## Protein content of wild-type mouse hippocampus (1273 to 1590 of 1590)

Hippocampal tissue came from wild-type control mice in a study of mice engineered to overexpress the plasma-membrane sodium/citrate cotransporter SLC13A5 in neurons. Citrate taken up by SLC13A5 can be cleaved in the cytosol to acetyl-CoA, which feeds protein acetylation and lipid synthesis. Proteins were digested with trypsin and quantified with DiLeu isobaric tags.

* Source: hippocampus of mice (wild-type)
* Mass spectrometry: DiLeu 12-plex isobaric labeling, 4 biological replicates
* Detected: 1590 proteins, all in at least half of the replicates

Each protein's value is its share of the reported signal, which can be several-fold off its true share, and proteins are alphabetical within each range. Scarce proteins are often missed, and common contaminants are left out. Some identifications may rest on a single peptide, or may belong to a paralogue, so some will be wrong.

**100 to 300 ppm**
* Medium-chain acyl-CoA ligase ACSF2, mitochondrial (Acsf2) [Q8VCW8]
* Acylphosphatase-1 (Acyp1) [P56376]
* Disintegrin and metalloproteinase domain-containing protein 23 (Adam23) [Q9R1V7]
* Adenylate cyclase type 9 (Adcy9) [P51830]
* Protein argonaute-1 (Ago1) [Q8CJG1]
* Aldehyde dehydrogenase X, mitochondrial (Aldh1b1) [Q9CZS1]
* 4-trimethylaminobutyraldehyde dehydrogenase (Aldh9a1) [Q9JLJ2]
* Archaemetzincin-1 (Amz1) [Q8BVF9]
* cAMP-regulated phosphoprotein 21 (Arpp21) [Q9DCB4]
* Barrier-to-autointegration factor (Banf1) [O54962]
* UPF0696 protein C11orf68 homolog (Bles03) [Q8VD62]
* OX-2 membrane glycoprotein (Cd200) [O54901]
* CUGBP Elav-like family member 2 (Celf2) [Q9Z0H4]
* Clusterin (Clu) [Q06890]
* Connector enhancer of kinase suppressor of ras 2 (Cnksr2) [Q80YA9]
* Cytoplasmic dynein 1 intermediate chain 1 (Dync1i1) [O88485]
* Engulfment and cell motility protein 2 (Elmo2) [Q8BHL5]
* Enolase-phosphatase E1 (Enoph1) [Q8BGB7]
* Nuclease EXOG, mitochondrial (Exog) [Q8C163]
* Gamma-aminobutyric acid type B receptor subunit 1 (Gabbr1) [Q9WV18]
* Glycogen synthase kinase-3 beta (Gsk3b) [Q9WV60]
* Guanylate cyclase soluble subunit beta-1 (Gucy1b1) [O54865]
* Hemoglobin subunit beta-H1 (Hbb-bh1) [P04444]
* Heterogeneous nuclear ribonucleoprotein H2 (Hnrnph2) [P70333]
* Hippocalcin-like protein 1 (Hpcal1) [P62748]
* Huntingtin (Htt) [P42859]
* Interleukin enhancer-binding factor 2 (Ilf2) [Q9CXY6]
* Leucine-rich repeat-containing protein 4B (Lrrc4b) [P0C192]
* Protein MAL2 (Mal2) [Q8BI08]
* NAD-dependent malic enzyme, mitochondrial (Me2) [Q99KE1]
* Mitochondrial carrier homolog 1 (Mtch1) [Q791T5]
* NADH dehydrogenase [ubiquinone] 1 beta subcomplex subunit 9 (Ndufb9) [Q9CQJ8]
* Calmodulin regulator protein PCP4 (Pcp4) [P63054]
* cAMP-dependent protein kinase type II-alpha regulatory subunit (Prkar2a) [P12367]
* Tyrosine-protein phosphatase non-receptor type 11 (Ptpn11) [P35235]
* KH domain-containing RNA-binding protein QKI (Qki) [Q9QYS9]
* Ras-related protein Rab-5B (Rab5b) [P61021]
* Aminopeptidase B (Rnpep) [Q8VCT3]
* Ribosome-binding protein 1 (Rrbp1) [Q99PL5]
* Stromal membrane-associated protein 2 (Smap2) [Q7TN29]
* Sphingomyelin phosphodiesterase (Smpd1) [Q04519]
* Sorting nexin-3 (Snx3) [O70492]
* C-Jun-amino-terminal kinase-interacting protein 4 (Spag9) [Q58A65]
* SPARC-like protein 1 (Sparcl1) [P70663]
* Striatin-4 (Strn4) [P58404]
* Sulfotransferase 4A1 (Sult4a1) [P63046]
* Tight junction protein 1 (Tjp1) [P39447]
* Elongation factor Ts, mitochondrial (Tsfm) [Q9CZR8]
* Ubiquitin-like modifier-activating enzyme 5 (Uba5) [Q8VE47]
* Protein VAC14 homolog (Vac14) [Q80WQ2]

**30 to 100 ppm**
* Monoacylglycerol lipase ABHD6 (Abhd6) [Q8R2Y0]
* Isobutyryl-CoA dehydrogenase, mitochondrial (Acad8) [Q9D7B6]
* Acyl-coenzyme A thioesterase 1 (Acot1) [O55137]
* Fatty acid CoA ligase Acsl3 (Acsl3) [Q9CZW4]
* Beta-actin-like protein 2 (Actbl2) [Q8BFZ3]
* Actin-related protein 10 (Actr10) [Q9QZB7]
* Acylphosphatase-2 (Acyp2) [P56375]
* Adenylosuccinate synthetase isozyme 2 (Adss2) [P46664]
* Mitochondrial inner membrane m-AAA protease component AFG3L2 (Afg3l2) [Q8JZQ2]
* Aminoacyl tRNA synthase complex-interacting multifunctional protein 1 (Aimp1) [P31230]
* Aldehyde dehydrogenase 1A1 (Aldh1a1) [P24549]
* AP-1 complex subunit gamma-1 (Ap1g1) [P22892]
* ADP-ribosylation factor 6 (Arf6) [P62331]
* Arfaptin-2 (Arfip2) [Q8K221]
* Rho GTPase-activating protein 32 (Arhgap32) [Q811P8]
* ADP-ribosylation factor-like protein 3 (Arl3) [Q9WUL7]
* ADP-ribosylation factor-like protein 6-interacting protein 1 (Arl6ip1) [Q9JKW0]
* Beta-arrestin-1 (Arrb1) [Q8BWG8]
* Arylsulfatase B (Arsb) [P50429]
* Outer mitochondrial transmembrane helix translocase (Atad1) [Q9D5T0]
* ATPase family AAA domain-containing protein 3A (Atad3a) [Q925I1]
* ATP synthase F(1) complex subunit delta, mitochondrial (Atp5f1d) [Q9D3D9]
* ATPase inhibitor, mitochondrial (Atp5if1) [O35143]
* Renin receptor (Atp6ap2) [Q9CYN9]
* BAG family molecular chaperone regulator 5 (Bag5) [Q8CI32]
* Large proline-rich protein BAG6 (Bag6) [Q9Z1R2]
* Bone morphogenetic protein 7 (Bmp7) [P23359]
* BolA-like protein 2 (Bola2) [Q8BGS2]
* BRI3-binding protein (Bri3bp) [Q8BXV2]
* BMP/retinoic acid-inducible neural-specific protein 1 (Brinp1) [Q920P3]
* BSD domain-containing protein 1 (Bsdc1) [Q80Y55]
* BTB/POZ domain-containing protein 17 (Btbd17) [Q9DB72]
* Mitotic checkpoint protein BUB3 (Bub3) [Q9WVA3]
* Complement C1q subcomponent subunit C (C1qc) [Q02105]
* Calumenin (Calu) [O35887]
* Calcium/calmodulin-dependent protein kinase kinase 1 (Camkk1) [Q8VBY2]
* Calpain small subunit 2 (Capns2) [Q9D7J7]
* F-actin-capping protein subunit alpha-1 (Capza1) [P47753]
* Serine/threonine-protein kinase MRCK beta (Cdc42bpb) [Q7TT50]
* CDP-diacylglycerol--inositol 3-phosphatidyltransferase (Cdipt) [Q8VDP6]
* Cyclin-dependent kinase 11B (Cdk11b) [P24788]
* Protein CDV3 (Cdv3) [Q4VAA2]
* Chloride intracellular channel protein 4 (Clic4) [Q9QYB1]
* CAP-Gly domain-containing linker protein 1 (Clip1) [Q922J3]
* UMP-CMP kinase 2, mitochondrial (Cmpk2) [Q3U5Q7]
* CKLF-like MARVEL transmembrane domain-containing protein 5 (Cmtm5) [Q9D6G9]
* Protein cornichon homolog 2 (Cnih2) [O35089]
* Cannabinoid receptor 1 (Cnr1) [P47746]
* COP9 signalosome complex subunit 8 (Cops8) [Q8VBV7]
* NADPH-dependent 3-demethoxyubiquinone 3-hydroxylase, mitochondrial (Coq7) [P97478]
* Complexin-1 (Cplx1) [P63040]
* Protein disulfide isomerase Creld1 (Creld1) [Q91XD7]
* Exportin-2 (Cse1l) [Q9ERK4]
* Cullin-1 (Cul1) [Q9WTX6]
* Cytochrome b5 type B (Cyb5b) [Q9CQX2]
* NADH-cytochrome b5 reductase 3 (Cyb5r3) [Q9DCN2]
* Cytohesin-1 (Cyth1) [Q9QX11]
* Disheveled-associated activator of morphogenesis 1 (Daam1) [Q8BPM0]
* Small ribosomal subunit protein mS29 (Dap3) [Q9ER88]
* DAZ-associated protein 1 (Dazap1) [Q9JII5]
* Serine/threonine-protein kinase DCLK2 (Dclk2) [Q6PGN3]
* Dynactin subunit 4 (Dctn4) [Q8CBY8]
* Probable ATP-dependent RNA helicase DDX17 (Ddx17) [Q501J6]
* Diacylglycerol kinase gamma (Dgkg) [Q91WG7]
* Dehydrogenase/reductase SDR family member 1 (Dhrs1) [Q99L04]
* Dematin (Dmtn) [Q9WV69]
* DnaJ homolog subfamily A member 1 (Dnaja1) [P63037]
* DnaJ homolog subfamily B member 7 (Dnajb7) [Q9QYI8]
* Aspartyl aminopeptidase (Dnpep) [Q9Z2W0]
* Dedicator of cytokinesis protein 3 (Dock3) [Q8CIQ7]
* D-aminoacyl-tRNA deacylase 1 (Dtd1) [Q9DD18]
* Elongation factor 1-delta (Eef1d) [P57776]
* 116 kDa U5 small nuclear ribonucleoprotein component (Eftud2) [O08810]
* Eukaryotic translation initiation factor 2 subunit 1 (Eif2s1) [Q6ZWX6]
* Eukaryotic translation initiation factor 3 subunit B (Eif3b) [Q8JZQ9]
* Eukaryotic translation initiation factor 4 gamma 2 (Eif4g2) [Q62448]
* Ectonucleoside triphosphate diphosphohydrolase 2 (Entpd2) [O55026]
* Endoplasmic reticulum resident protein 29 (Erp29) [P57759]
* Endoplasmic reticulum resident protein 44 (Erp44) [Q9D1Q6]
* Persulfide dioxygenase ETHE1, mitochondrial (Ethe1) [Q9DCM0]
* Exocyst complex component 4 (Exoc4) [O35382]
* Protein FAM162A (Fam162a) [Q9D6U8]
* FERM, ARHGEF and pleckstrin domain-containing protein 1 (Farp1) [F8VPU2]
* F-box only protein 2 (Fbxo2) [Q80UW2]
* Filamin-B (Flnb) [Q80X90]
* Formin-like protein 2 (Fmnl2) [A2APV2]
* Fibronectin type III and SPRY domain-containing protein 1 (Fsd1) [Q7TPM6]
* Glutamate decarboxylase 1 (Gad1) [P48318]
* Cyclin-G-associated kinase (Gak) [Q99KY4]
* Glycine cleavage system H protein, mitochondrial (Gcsh) [Q91WK5]
* Golgi apparatus protein 1 (Glg1) [Q61543]
* Glycolipid transfer protein (Gltp) [Q9JL62]
* Guanine nucleotide-binding protein subunit beta-4 (Gnb4) [P29387]
* Guanine nucleotide-binding protein-like 1 (Gnl1) [P36916]
* G-protein coupled receptor 37-like 1 (Gpr37l1) [Q99JG2]
* COP9 signalosome complex subunit 1 (Gps1) [Q99LD4]
* Glutamate receptor 3 (Gria3) [Q9Z2W9]
* Maleylacetoacetate isomerase (Gstz1) [Q9WVL0]
* H2B.U histone 2 (H2bu2) [Q9D2U9]
* Hyaluronan and proteoglycan link protein 2 (Hapln2) [Q9ESM3]
* Holocytochrome c-type synthase (Hccs) [P53702]
* Hepatoma-derived growth factor (Hdgf) [P51859]
* 3-hydroxyisobutyryl-CoA hydrolase, mitochondrial (Hibch) [Q8QZS1]
* Adenosine 5'-monophosphoramidase HINT2 (Hint2) [Q9D0S9]
* Heme oxygenase 2 (Hmox2) [O70252]
* Heterogeneous nuclear ribonucleoprotein A/B (Hnrnpab) [Q99020]
* Heterogeneous nuclear ribonucleoprotein F (Hnrnpf) [Q9Z2X1]
* Heat shock factor-binding protein 1 (Hsbp1) [Q9CQZ1]
* 3-hydroxyacyl-CoA dehydrogenase type-2 (Hsd17b10) [O08756]
* (3R)-3-hydroxyacyl-CoA dehydrogenase (Hsd17b8) [P50171]
* Isochorismatase domain-containing protein 2A (Isoc2a) [P85094]
* Integrin alpha-V (Itgav) [P43406]
* G protein-activated inward rectifier potassium channel 1 (Kcnj3) [P63250]
* Importin subunit alpha-4 (Kpna3) [O35344]
* Laminin subunit beta-2 (Lamb2) [Q61292]
* Laminin subunit gamma-1 (Lamc1) [P02468]
* Leucine-rich PPR motif-containing protein, mitochondrial (Lrpprc) [Q6PB66]
* U6 snRNA-associated Sm-like protein LSm3 (Lsm3) [P62311]
* Latexin (Lxn) [P70202]
* Ly-6/neurotoxin-like protein 1 (Lynx1) [P0DP60]
* Cation-dependent mannose-6-phosphate receptor (M6pr) [P24668]
* ADP-ribose glycohydrolase MACROD1 (Macrod1) [Q922B1]
* Alpha-mannosidase 2C1 (Man2c1) [Q91W89]
* Amine oxidase [flavin-containing] A (Maoa) [Q64133]
* Microtubule-associated protein 1 light chain 3 alpha (Map1lc3a) [Q91VR7]
* Myristoylated alanine-rich C-kinase substrate (Marcks) [P26645]
* Serine/threonine-protein kinase MARK2 (Mark2) [Q05512]
* Methionine--tRNA ligase, cytoplasmic (Mars1) [Q68FL6]
* Methylcrotonoyl-CoA carboxylase beta chain, mitochondrial (Mccc2) [Q3ULD5]
* NADP-dependent malic enzyme (Me1) [P06801]
* Methyl-CpG-binding protein 2 (Mecp2) [Q9Z2D6]
* Enoyl-[acyl-carrier-protein] reductase, mitochondrial (Mecr) [Q9DCS3]
* MAGUK p55 subfamily member 3 (Mpp3) [O88910]
* Cytochrome b (Mt-Cyb) [P00158]
* NADH-ubiquinone oxidoreductase chain 3 (mt-Nd3) [P03899]
* Metallothionein-3 (Mt3) [P28184]
* Myotrophin (Mtpn) [P62774]
* Nucleosome assembly protein 1-like 4 (Nap1l4) [Q78ZA7]
* Neural cell adhesion molecule 2 (Ncam2) [O35136]
* Protein NDRG4 (Ndrg4) [Q8BTG7]
* NADH dehydrogenase [ubiquinone] 1 alpha subcomplex subunit 1 (Ndufa1) [O35683]
* NADH dehydrogenase [ubiquinone] 1 beta subcomplex subunit 7 (Ndufb7) [Q9CR61]
* NADH dehydrogenase [ubiquinone] iron-sulfur protein 4, mitochondrial (Ndufs4) [Q9CXZ1]
* E3 ubiquitin-protein ligase NEDD4-like (Nedd4l) [Q8CFI0]
* Ephexin-1 (Ngef) [Q8CHT1]
* Glycylpeptide N-tetradecanoyltransferase 1 (Nmt1) [O70310]
* Neurexin-1 (Nrxn1) [Q9CS84]
* OCIA domain-containing protein 2 (Ociad2) [Q9D8W7]
* Oxysterol-binding protein-related protein 1 (Osbpl1a) [Q91XL9]
* Bifunctional phosphoribosylaminoimidazole carboxylase/phosphoribosylaminoimidazole succinocarboxamide synthetase (Paics) [Q9DCL9]
* Phosphoenolpyruvate carboxykinase [GTP], mitochondrial (Pck2) [Q8BH04]
* Programmed cell death protein 5 (Pdcd5) [P56812]
* Protein disulfide-isomerase A6 (Pdia6) [Q922R8]
* Phosphoribosylformylglycinamidine synthase (Pfas) [Q5SUR0]
* 6-phosphogluconate dehydrogenase, decarboxylating (Pgd) [Q9DCD0]
* Phosphatidylinositol 5-phosphate 4-kinase type-2 beta (Pip4k2b) [Q80XI4]
* PITH domain-containing protein 1 (Pithd1) [Q8BWR2]
* Membrane-associated phosphatidylinositol transfer protein 2 (Pitpnm2) [Q6ZPQ6]
* 1-phosphatidylinositol 4,5-bisphosphate phosphodiesterase eta-2 (Plch2) [A2AP18]
* Plasmolipin (Pllp) [Q9DCU2]
* Peptidyl-prolyl cis-trans isomerase F, mitochondrial (Ppif) [Q99KR7]
* Serine/threonine-protein phosphatase 2A catalytic subunit beta isoform (Ppp2cb) [P62715]
* Serine/threonine-protein phosphatase 6 catalytic subunit (Ppp6c) [Q9CQR6]
* Prolyl endopeptidase (Prep) [Q9QUR6]
* Prostamide/prostaglandin F synthase (Prxl2b) [Q9DB60]
* 26S proteasome regulatory subunit 4 (Psmc1) [P62192]
* 26S proteasome regulatory subunit 6A (Psmc3) [O88685]
* 26S proteasome regulatory subunit 10B (Psmc6) [P62334]
* 26S proteasome non-ATPase regulatory subunit 13 (Psmd13) [Q9WVJ2]
* Prostaglandin E synthase 2 (Ptges2) [Q8BWM0]
* Parathymosin (Ptms) [Q9D0J8]
* Ras-related protein Rab-18 (Rab18) [P35293]
* Ras-related protein Rab-1B (Rab1b) [Q9D1G1]
* Ras-related protein Rab-8B (Rab8b) [P61028]
* Ran-specific GTPase-activating protein (Ranbp1) [P34022]
* Rap guanine nucleotide exchange factor 4 (Rapgef4) [Q9EQZ6]
* RNA-binding protein 39 (Rbm39) [Q8VH51]
* Protein RCC2 (Rcc2) [Q8BK67]
* Receptor expression-enhancing protein 5 (Reep5) [Q60870]
* E3 ubiquitin-protein ligase RNF14 (Rnf14) [Q9JI90]
* Large ribosomal subunit protein eL14 (Rpl14) [Q9CR57]
* Large ribosomal subunit protein eL37 (Rpl37) [Q9D823]
* Dolichyl-diphosphooligosaccharide--protein glycosyltransferase subunit 2 (Rpn2) [Q9DBG6]
* Small ribosomal subunit protein eS27-like (Rps27l) [Q6ZWY3]
* Small ribosomal subunit protein uS14 (Rps29) [P62274]
* RNA-splicing ligase RtcB homolog (Rtcb) [Q99LF4]
* RuvB-like 2 (Ruvbl2) [Q9WTM5]
* Protein S100-A16 (S100a16) [Q9D708]
* Myotubularin-related protein 5 (Sbf1) [Q6ZPE2]
* Saccharopine dehydrogenase-like oxidoreductase (Sccpdh) [Q8R127]
* Sterol carrier protein 2 (Scp2) [P32020]
* Succinate dehydrogenase [ubiquinone] cytochrome b small subunit, mitochondrial (Sdhd) [Q9CXV1]
* Protein SEC13 homolog (Sec13) [Q9D1M0]
* Adapter Sh3bgrl (Sh3bgrl) [Q9JJU8]
* SH3 domain-binding glutamic acid-rich-like protein 3 (Sh3bgrl3) [Q91VW3]
* SH3 and multiple ankyrin repeat domains protein 1 (Shank1) [D3YZU1]
* Urea transporter 1 (Slc14a1) [Q8VHL0]
* Neutral amino acid transporter A (Slc1a4) [O35874]
* Stromal membrane-associated protein 1 (Smap1) [Q91VZ6]
* Synaptosomal-associated protein 29 (Snap29) [Q9ERB0]
* Small nuclear ribonucleoprotein E (Snrpe) [P62305]
* Sorting nexin-4 (Snx4) [Q91YJ2]
* Sortilin (Sort1) [Q6PHU5]
* Spectrin beta chain, erythrocytic (Sptb) [P15508]
* Signal recognition particle 9 kDa protein (Srp9) [P49962]
* Serine/arginine-rich splicing factor 2 (Srsf2) [Q62093]
* Serine/arginine-rich splicing factor 3 (Srsf3) [P84104]
* Serine/arginine-rich splicing factor 5 (Srsf5) [O35326]
* Lupus La protein homolog (Ssb) [P32067]
* Syntaxin-binding protein 6 (Stxbp6) [Q8R3T5]
* Small ubiquitin-related modifier 2 (Sumo2) [P61957]
* Synaptoporin (Synpr) [Q8BGN8]
* Synaptophysin-like protein 1 (Sypl1) [O09117]
* Synaptotagmin-3 (Syt3) [O35681]
* Tectonin beta-propeller repeat-containing protein 1 (Tecpr1) [Q80VP0]
* Transcription factor Dp-1 (Tfdp1) [Q08639]
* Nucleolysin TIAR (Tial1) [P70318]
* Mitochondrial import inner membrane translocase subunit Tim29 (Timm29) [Q8BGX2]
* Mitochondrial import receptor subunit TOM22 homolog (Tomm22) [Q9CPQ3]
* Mitochondrial import receptor subunit TOM40B (Tomm40l) [Q9CZR3]
* Tumor protein D54 (Tpd52l2) [Q9CYZ2]
* Tripeptidyl-peptidase 1 (Tpp1) [O89023]
* Transcription intermediary factor 1-beta (Trim28) [Q62318]
* Translin (Tsn) [Q62348]
* Tubulin alpha chain-like 3 (Tubal3) [Q3UX10]
* Thioredoxin, mitochondrial (Txn2) [P97493]
* Thioredoxin domain-containing protein 12 (Txndc12) [Q9CQU0]
* Ubiquitin carboxyl-terminal hydrolase isozyme L3 (Uchl3) [Q9JKB1]
* Ubiquitin-fold modifier-conjugating enzyme 1 (Ufc1) [Q9CR09]
* Regulator of nonsense transcripts 1 (Upf1) [Q9EPU0]
* Vinculin (Vcl) [Q64727]
* Vacuolar protein sorting-associated protein 45 (Vps45) [P97390]
* WD repeat and FYVE domain-containing protein 3 (Wdfy3) [Q6VNB8]
* Wolframin (Wfs1) [P56695]
* Exportin-1 (Xpo1) [Q6P5F9]
* YjeF N-terminal domain-containing protein 3 (Yjefn3) [F6W8I0]

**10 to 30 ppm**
* Alpha-centractin (Actr1a) [P61164]
* Adhesion G protein-coupled receptor L1 (Adgrl1) [Q80TR1]
* Adenylosuccinate synthetase isozyme 1 (Adss1) [P28650]
* ATP synthase F(0) complex subunit f, mitochondrial (Atp5mf) [P56135]
* Chromobox protein homolog 3 (Cbx3) [P23198]
* Cadherin-2 (Cdh2) [P15116]
* Coiled-coil-helix-coiled-coil-helix domain-containing protein 2 (Chchd2) [Q9D1L0]
* Chromodomain-helicase-DNA-binding protein 4 (Chd4) [Q6PDQ2]
* Putative lipid scramblase CLPTM1 (Clptm1) [Q8VBZ3]
* Coatomer subunit beta (Copb1) [Q9JIF7]
* Ubiquinone biosynthesis monooxygenase COQ6, mitochondrial (Coq6) [Q8R1S0]
* DnaJ homolog subfamily C member 11 (Dnajc11) [Q5U458]
* Early endosome antigen 1 (Eea1) [Q8BL66]
* Erlin-2 (Erlin2) [Q8BFZ9]
* Exocyst complex component 2 (Exoc2) [Q9D4H1]
* F-box only protein 21 (Fbxo21) [Q8VDH1]
* Peptidyl-prolyl cis-trans isomerase FKBP3 (Fkbp3) [Q62446]
* Peptidyl-prolyl cis-trans isomerase FKBP8 (Fkbp8) [O35465]
* Neurocalcin-delta (Ncald) [Q91X97]
* Nidogen-1 (Nid1) [P10493]
* Plexin-A4 (Plxna4) [Q80UG2]
* cAMP-dependent protein kinase catalytic subunit beta (Prkacb) [P68181]
* Phosphatidylinositol 3,4,5-trisphosphate 3-phosphatase and dual-specificity protein phosphatase PTEN (Pten) [O08586]
* Uncharacterized protein C2orf42 homolog (Q8R3C1)
* Rap guanine nucleotide exchange factor 2 (Rapgef2) [Q8CHG7]
* Small ribosomal subunit protein uS19 (Rps15) [P62843]
* Large neutral amino acids transporter small subunit 1 (Slc7a5) [Q9Z127]
* Transketolase-like protein 1 (Tktl1) [Q99MX0]
* Tryptophan--tRNA ligase, cytoplasmic (Wars1) [P32921]

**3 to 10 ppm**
* Histone H2B type 1-P (Hist1h2bp) [Q8CGP2]
* Unconventional myosin-VI (Myo6) [Q64331]
* RNA-binding protein 8A (Rbm8a) [Q9CWZ3]